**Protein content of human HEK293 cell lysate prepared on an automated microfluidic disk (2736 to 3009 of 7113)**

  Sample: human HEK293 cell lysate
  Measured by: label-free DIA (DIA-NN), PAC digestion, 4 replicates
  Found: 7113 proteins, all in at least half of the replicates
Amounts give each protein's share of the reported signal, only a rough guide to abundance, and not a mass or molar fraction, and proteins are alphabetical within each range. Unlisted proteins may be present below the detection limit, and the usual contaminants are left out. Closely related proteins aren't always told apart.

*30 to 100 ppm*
gene	description
ABCB8	Mitochondrial potassium channel ATP-binding subunit
ACACA	Acetyl-CoA carboxylase 1
ACSL4	Long-chain-fatty-acid--CoA ligase 4
ACY1	Aminoacylase-1
AMOTL1	Angiomotin-like protein 1
ANLN	Anillin
APPL1	DCC-interacting protein 13-alpha
AQR	RNA helicase aquarius
ARHGAP17	Rho GTPase-activating protein 17
ARID3A	AT-rich interactive domain-containing protein 3A
ARL6IP1	ADP-ribosylation factor-like protein 6-interacting protein 1
ARL6IP4	ADP-ribosylation factor-like protein 6-interacting protein 4
ARL8B	ADP-ribosylation factor-like protein 8B
ARPC1B	Actin-related protein 2/3 complex subunit 1B
ASCC2	Activating signal cointegrator 1 complex subunit 2
ASRGL1	Isoaspartyl peptidase/L-asparaginase
ATP6V1D	V-type proton ATPase subunit D
ATPAF1	ATP synthase mitochondrial F1 complex assembly factor 1
ATXN7L3B	Ataxin-7-like protein 3B
AURKAIP1	Small ribosomal subunit protein mS38
B4GAT1	Beta-1,4-glucuronyltransferase 1
BABAM1	BRISC and BRCA1-A complex member 1
BAG2	BAG family molecular chaperone regulator 2
BAG3	BAG family molecular chaperone regulator 3
BAG5	BAG family molecular chaperone regulator 5
BAZ1A	Bromodomain adjacent to zinc finger domain protein 1A
BCAT2	Branched-chain-amino-acid aminotransferase, mitochondrial
BMI1	Polycomb complex protein BMI-1
BTF3	Transcription factor BTF3
BUD23	18S rRNA (guanine-N(7))-methyltransferase
C11orf54	Ester hydrolase C11orf54
C15orf40	UPF0235 protein C15orf40
C1orf122	Uncharacterized protein C1orf122
C9orf78	Splicing factor C9orf78
CARS2	Probable cysteine--tRNA ligase, mitochondrial
CBX2	Chromobox protein homolog 2
CCDC137	Coiled-coil domain-containing protein 137
CCDC51	Mitochondrial potassium channel
CCDC88A	Girdin
CCNB2	G2/mitotic-specific cyclin-B2
CCS	Copper chaperone for superoxide dismutase
CDCA8	Borealin
CDK6	Cyclin-dependent kinase 6
CDS2	Phosphatidate cytidylyltransferase 2
CENPF	Centromere protein F
CHMP3	Charged multivesicular body protein 3
CIP2A	Protein CIP2A
CLPX	ATP-dependent clpX-like chaperone, mitochondrial
CNOT11	CCR4-NOT transcription complex subunit 11
CNOT2	CCR4-NOT transcription complex subunit 2
COG5	Conserved oligomeric Golgi complex subunit 5
COG8	Conserved oligomeric Golgi complex subunit 8
COPS7A	COP9 signalosome complex subunit 7a
COQ8A	Atypical kinase COQ8A, mitochondrial
COX16	Cytochrome c oxidase assembly protein COX16 homolog, mitochondrial
COX7A2L	Cytochrome c oxidase subunit 7A2-like, mitochondrial
CPD	Carboxypeptidase D
CRTAP	Cartilage-associated protein
CTNNAL1	Alpha-catulin
DAP	Death-associated protein 1
DDX49	Probable ATP-dependent RNA helicase DDX49
DHRS7	Dehydrogenase/reductase SDR family member 7
DHRS7B	Dehydrogenase/reductase SDR family member 7B
DHX29	ATP-dependent RNA helicase DHX29
DICER1	Endoribonuclease Dicer
DNAH2	Dynein axonemal heavy chain 2
DNASE2	Deoxyribonuclease-2-alpha
DNMT3A	DNA (cytosine-5)-methyltransferase 3A
DPM3	Dolichol-phosphate mannosyltransferase subunit 3
DROSHA	Ribonuclease 3
DSP	Desmoplakin
ECHDC1	Ethylmalonyl-CoA decarboxylase
EDRF1	Erythroid differentiation-related factor 1
EGLN1	Egl nine homolog 1
EHD4	EH domain-containing protein 4
EI24	Etoposide-induced protein 2.4 homolog
EIF1AD	Probable RNA-binding protein EIF1AD
EMC2	ER membrane protein complex subunit 2
EP300	Histone acetyltransferase p300
EPN1	Epsin-1
ERCC5	DNA excision repair protein ERCC-5
ERLIN1	Erlin-1
EXOC5	Exocyst complex component 5
FADD	FAS-associated death domain protein
FAH	Fumarylacetoacetase
FAHD1	Oxaloacetate tautomerase FAHD1, mitochondrial
FTH1	Ferritin heavy chain
FUNDC2	FUN14 domain-containing protein 2
FYN	Tyrosine-protein kinase Fyn
GCFC2	Intron Large complex component GCFC2
GCLM	Glutamate--cysteine ligase regulatory subunit
GK	Glycerol kinase
GLB1	Beta-galactosidase
GOLGA5	Golgin subfamily A member 5
GPC4	Glypican-4
GPT2	Alanine aminotransferase 2
GRK6	G protein-coupled receptor kinase 6
GSTM3	Glutathione S-transferase Mu 3
GYS1	Glycogen [starch] synthase, muscle
HDGFL3	Hepatoma-derived growth factor-related protein 3
HIP1	Huntingtin-interacting protein 1
HMGN4	High mobility group nucleosome-binding domain-containing protein 4
HS1BP3	HCLS1-binding protein 3
HTRA2	Serine protease HTRA2, mitochondrial
IGF1R	Insulin-like growth factor 1 receptor
IKBKG	NF-kappa-B essential modulator
ILK	Scaffold protein ILK
INA	Alpha-internexin
IPO11	Importin-11
IREB2	Iron-responsive element-binding protein 2
ITSN1	Intersectin-1
KCMF1	E3 ubiquitin-protein ligase KCMF1
KIAA1143	Uncharacterized protein KIAA1143
KIAA1671	Uncharacterized protein KIAA1671
LNPK	Endoplasmic reticulum junction formation protein lunapark
LRBA	Lipopolysaccharide-responsive and beige-like anchor protein
LSM2	U6 snRNA-associated Sm-like protein LSm2
LTV1	Protein LTV1 homolog
LY9	T-lymphocyte surface antigen Ly-9
LYPLAL1	Lysophospholipase-like protein 1
LZTFL1	Leucine zipper transcription factor-like protein 1
MADD	MAP kinase-activating death domain protein
MAP2K3	Dual specificity mitogen-activated protein kinase kinase 3
MAP2K4	Dual specificity mitogen-activated protein kinase kinase 4
MAP2K6	Dual specificity mitogen-activated protein kinase kinase 6
MAVS	Mitochondrial antiviral-signaling protein
MCM10	Protein MCM10 homolog
MEAF6	Chromatin modification-related protein MEAF6
MEN1	Menin
METAP1	Methionine aminopeptidase 1
METTL3	N(6)-adenosine-methyltransferase catalytic subunit METTL3
MICOS13	MICOS complex subunit MIC13
MKRN2	E3 ubiquitin-protein ligase makorin-2
MMAB	Corrinoid adenosyltransferase MMAB
MMUT	Methylmalonyl-CoA mutase, mitochondrial
MORF4L1	Mortality factor 4-like protein 1
MRPL1	Large ribosomal subunit protein uL1m
MRPL28	Large ribosomal subunit protein bL28m
MRPL44	Large ribosomal subunit protein mL44
MRPL53	Large ribosomal subunit protein mL53
MRPL9	Large ribosomal subunit protein bL9m
MT-ATP8	ATP synthase F(0) complex subunit 8
NCK1	SH2/SH3 adapter protein NCK1
NDUFS4	NADH dehydrogenase [ubiquinone] iron-sulfur protein 4, mitochondrial
NEMF	Ribosome quality control complex subunit NEMF
NGDN	Neuroguidin
NHERF2	Na(+)/H(+) exchange regulatory cofactor NHE-RF2
NOL11	Nucleolar protein 11
NOL9	Polynucleotide 5'-hydroxyl-kinase NOL9
NOTCH2	Neurogenic locus notch homolog protein 2
NT5C2	Cytosolic purine 5'-nucleotidase
NUBP1	Cytosolic Fe-S cluster assembly factor NUBP1
NUDT1	Oxidized purine nucleoside triphosphate hydrolase
NUMB	Protein numb homolog
OCLN	Occludin
OGFR	Opioid growth factor receptor
ORC2	Origin recognition complex subunit 2
PACSIN3	Protein kinase C and casein kinase substrate in neurons protein 3
PALM	Paralemmin-1
PALM2AKAP2	PALM2-AKAP2 fusion protein
PAWR	PRKC apoptosis WT1 regulator protein
PBDC1	Protein PBDC1
PCCB	Propionyl-CoA carboxylase beta chain, mitochondrial
PDLIM7	PDZ and LIM domain protein 7
PDS5A	Sister chromatid cohesion protein PDS5 homolog A
PHF10	PHD finger protein 10
PHF8	Histone lysine demethylase PHF8
PHKG2	Phosphorylase b kinase gamma catalytic chain, liver/testis isoform
PITPNA	Phosphatidylinositol transfer protein alpha isoform
PLOD1	Procollagen-lysine,2-oxoglutarate 5-dioxygenase 1
PLOD2	Procollagen-lysine,2-oxoglutarate 5-dioxygenase 2
POLA1	DNA polymerase alpha catalytic subunit
POLG	DNA polymerase subunit gamma-1
POLR1B	DNA-directed RNA polymerase I subunit RPA2
POLR3K	DNA-directed RNA polymerase III subunit RPC10
POP4	Ribonuclease P protein subunit p29
PPIL3	Peptidyl-prolyl cis-trans isomerase-like 3
PPP6C	Serine/threonine-protein phosphatase 6 catalytic subunit
PPWD1	Peptidylprolyl isomerase domain and WD repeat-containing protein 1
PRCC	Proline-rich protein PRCC
PSME4	Proteasome activator complex subunit 4
PSMG1	Proteasome assembly chaperone 1
PTGFRN	Prostaglandin F2 receptor negative regulator
PUM3	Pumilio homolog 3
PUS1	Pseudouridylate synthase 1 homolog
RAB35	Ras-related protein Rab-35
RAB5A	Ras-related protein Rab-5A
RABL3	Rab-like protein 3
RAI1	Retinoic acid-induced protein 1
RBBP8	DNA endonuclease RBBP8
RCL1	RNA 3'-terminal phosphate cyclase-like protein
RDH11	Retinol dehydrogenase 11
RIF1	Telomere-associated protein RIF1
RIOK1	Serine/threonine-protein kinase RIO1
RIOX2	Ribosomal oxygenase 2
RPAP3	RNA polymerase II-associated protein 3
RSF1	Remodeling and spacing factor 1
SCAMP1	Secretory carrier-associated membrane protein 1
SDF4	45 kDa calcium-binding protein
SEC11A	Signal peptidase complex catalytic subunit SEC11A
SEPHS2	Selenide, water dikinase 2
SETD7	Histone-lysine N-methyltransferase SETD7
SH3BP1	SH3 domain-binding protein 1
SH3GLB2	Endophilin-B2
SHPK	Sedoheptulokinase
SHROOM1	Protein Shroom1
SLAIN1	SLAIN motif-containing protein 1
SLC2A1	Solute carrier family 2, facilitated glucose transporter member 1
SLIT2	Slit homolog 2 protein
SMYD5	Protein-lysine N-trimethyltransferase SMYD5
SNRNP27	U4/U6.U5 small nuclear ribonucleoprotein 27 kDa protein
STAG2	Cohesin subunit SA-2
STAM	Signal transducing adapter molecule 1
STAT1	Signal transducer and activator of transcription 1-alpha/beta
STK39	STE20/SPS1-related proline-alanine-rich protein kinase
STX4	Syntaxin-4
STXBP3	Syntaxin-binding protein 3
SUV39H1	Histone-lysine N-methyltransferase SUV39H1
SYMPK	Symplekin
TBL2	Transducin beta-like protein 2
TBPL1	TATA box-binding protein-like 1
TERF2	Telomeric repeat-binding factor 2
TIMM17B	Mitochondrial import inner membrane translocase subunit Tim17-B
TIMM22	Mitochondrial import inner membrane translocase subunit Tim22
TMA16	Translation machinery-associated protein 16
TMEM11	Transmembrane protein 11, mitochondrial
TMEM65	Transmembrane protein 65
TOM1	Target of Myb1 membrane trafficking protein
TPX2	Targeting protein for Xklp2
TRAPPC4	Trafficking protein particle complex subunit 4
TRAPPC5	Trafficking protein particle complex subunit 5
TRIP4	Activating signal cointegrator 1
TRMT1	tRNA (guanine(26)-N(2))-dimethyltransferase
TRMT10A	tRNA methyltransferase 10 homolog A
TRMT11	tRNA (guanine(10)-N(2))-methyltransferase TRMT11
TSPO	Translocator protein
TSSC4	U5 small nuclear ribonucleoprotein TSSC4
TTC9C	Tetratricopeptide repeat protein 9C
TTF2	Transcription termination factor 2
TUT4	Terminal uridylyltransferase 4
UACA	Uveal autoantigen with coiled-coil domains and ankyrin repeats
UBE2C	Ubiquitin-conjugating enzyme E2 C
UBR7	Putative E3 ubiquitin-protein ligase UBR7
UBXN7	UBX domain-containing protein 7
UNC119B	Protein unc-119 homolog B
UQCC2	Ubiquinol-cytochrome c reductase complex assembly factor 2
URI1	Unconventional prefoldin RPB5 interactor 1
USP1	Ubiquitin carboxyl-terminal hydrolase 1
UTP4	U3 small nucleolar RNA-associated protein 4 homolog
UTP6	U3 small nucleolar RNA-associated protein 6 homolog
VAMP2	Vesicle-associated membrane protein 2
VAV2	Guanine nucleotide exchange factor VAV2
VMA21	Vacuolar ATPase assembly integral membrane protein VMA21
VPS11	Vacuolar protein sorting-associated protein 11 homolog
VPS28	Vacuolar protein sorting-associated protein 28 homolog
VPS53	Vacuolar protein sorting-associated protein 53 homolog
VTI1A	Vesicle transport through interaction with t-SNAREs homolog 1A
WAPL	Wings apart-like protein homolog
WASL	Actin nucleation-promoting factor WASL
WDHD1	WD repeat and HMG-box DNA-binding protein 1
WDR26	WD repeat-containing protein 26
WDR33	pre-mRNA 3' end processing protein WDR33
WDR46	WD repeat-containing protein 46
WDR70	WD repeat-containing protein 70
WDR75	WD repeat-containing protein 75
YJU2	Splicing factor YJU2
YKT6	Synaptobrevin homolog YKT6
ZC3HC1	Zinc finger C3HC-type protein 1
ZFP91	E3 ubiquitin-protein ligase ZFP91
ZFYVE21	Zinc finger FYVE domain-containing protein 21
ZMYND8	MYND-type zinc finger-containing chromatin reader ZMYND8
ZNF3	Zinc finger protein 3
ZNF503	Zinc finger protein 503
ZNF703	Zinc finger protein 703